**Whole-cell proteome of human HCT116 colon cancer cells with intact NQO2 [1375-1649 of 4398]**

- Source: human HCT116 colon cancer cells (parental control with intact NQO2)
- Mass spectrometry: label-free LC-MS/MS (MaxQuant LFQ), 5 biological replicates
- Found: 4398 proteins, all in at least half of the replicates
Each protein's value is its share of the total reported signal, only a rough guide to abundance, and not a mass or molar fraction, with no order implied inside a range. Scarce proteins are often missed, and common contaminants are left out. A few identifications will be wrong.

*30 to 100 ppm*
- AATF
- ACADSB
- ACSL4
- AFG3L2
- AGL
- AK3
- AKAP8L
- AP2A2
- AP3M1
- ARF6
- ARPC5
- ASMTL
- ATP5PB
- BAG2
- BID
- BLVRA
- BOLA2
- BPNT1
- CD99
- CEBPZ
- CELF1
- CIRBP
- CNBP
- CNP
- COPS4
- COPS6
- COX6B1
- CRKL
- CRLF3
- CSTF2
- CTSB
- CUL2
- DCBLD2
- DCPS
- DDT/DDTL
- DDX23
- DDX52
- DFFA
- DHFR
- DNAJC2
- DNMBP
- DNPEP
- DNTTIP2
- DOCK7
- DYNLT1
- ECH1
- ECI1
- EEA1
- EFHD2
- EHD2
- EMG1
- EML2
- ETHE1
- FAT1
- FBXO2
- FIP1L1
- FTO
- GAA
- GATAD2B
- GATD3
- GFM1
- GGCT
- GGH
- GLS
- GMFB
- GNA11
- GNL1
- GNL2
- GNPDA1
- GORASP2
- GTF3C4
- GTSF1
- HACD3
- HBS1L
- HCCS
- HDAC2
- HDHD5
- HEBP1
- HIBCH
- HLA-C
- HM13
- HNRNPLL
- HPCAL1/HPCA
- HSDL2
- HTATSF1
- IDH3G
- IGBP1
- IK
- ILKAP
- INF2
- IPO11
- IPO4
- ISG15
- IST1
- ITCH
- JPT2
- KDM1A
- KDM3B
- KIFBP
- KLC2
- LAD1
- LAMP1
- LARP4
- LRPAP1
- LSM2
- LSM6
- M6PR
- MAOB
- MAVS
- MCTS1
- MESD
- MMS19
- MPHOSPH10
- MRPL45
- MRPS18B
- MRPS27
- MRPS31
- MSH2
- MYO1B
- NAA25
- NAA50
- NAE1
- NAXE
- NDUFA9
- NDUFS3
- NHP2
- NIP7
- NOC2L
- NOC3L
- NOP14
- NOSIP
- NUCB2
- NUDT21
- NUP153
- NUP54
- NUP62
- OCIAD1
- OSBPL3
- OTUD6B
- OXCT1
- PAF1
- PAIP1
- PALS2
- PAPOLA
- PARVA
- PCNP
- PCYOX1
- PDXDC1
- PICALM
- PIK3R4
- PKN2
- PLAA
- POLDIP3
- POLR2E
- PPFIBP1
- PPIF
- PPIH
- PPL
- PPP1CC
- PPP1R13L
- PPP1R14B
- PPP1R8
- PPP2R5D
- PPP5C
- PPP6R3
- PRPF3
- PSMD5
- PSMD9
- PSMG1
- PTGES2
- PTK2
- PTMS
- PTPA
- PTRH2
- PUM1
- PUS7
- RAB3B
- RAD23A
- RAE1
- RALA
- RANBP3
- RBM10
- RBM12
- RBM17
- RBM26
- RBM28
- RFC3
- RFC5
- RNPS1
- RPA3
- RPF2
- RPL36
- RRAS2
- RRP1
- RTRAF
- S100A16
- SAMM50
- SAP18
- SAR1A
- SCD
- SCFD1
- SCYL1
- SDHB
- SEC23A
- SEC24B
- SEC24C
- SEH1L
- SF3B4
- SH3BGRL3
- SH3GL1
- SIN3A
- SKIC8
- SLK
- SLTM
- SMARCA4
- SMARCD2
- SMNDC1
- SMU1
- SNCG
- SNRPC
- SNU13
- SNX6
- SPCS2
- SPR
- SPTLC1
- SQOR
- SRP9
- STAM
- STAT3
- STK24
- STT3B
- STXBP2
- SUCLG1
- SUPT6H
- SYNGR2
- TBCB
- TBCD
- TBRG4
- TECR
- TERF2IP
- TFAM
- TIPRL
- TOR1AIP2
- TPP1
- TPP2
- TRIOBP
- TRIP6
- TRMT1
- TXLNG
- TXNDC17
- UBA3
- UBA5
- UBAP2
- UBLCP1
- UBTF
- UBXN1
- UCHL3
- UFD1
- USP11
- USP15
- USP9X
- UTP15
- UTP18
- UTP4
- VRK1
- WBP11
- WDR74
- WRNIP1
- YLPM1
- ZC3H11A
- ZC3H14
- ZMPSTE24
- ZNF207
- ZNF592
- ZRANB2